# NEDD8-activating enzyme E1 catalytic subunit (Uba3) in Cricetulus griseus

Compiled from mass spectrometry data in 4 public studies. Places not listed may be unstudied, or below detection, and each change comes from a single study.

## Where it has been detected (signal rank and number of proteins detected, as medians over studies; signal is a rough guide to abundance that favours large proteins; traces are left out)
CHO-K1 cells; no. 1300 of 4400 (3 studies, 1100 to 1800)
CHO cells; no. 810 of 1200 (1 study)

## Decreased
CHO DP-12 cells in fed-batch suspension culture, day 6 | concentrated feed (hyperosmolality) vs control medium addition, day 6 | quantified only in control day 6 (n=4)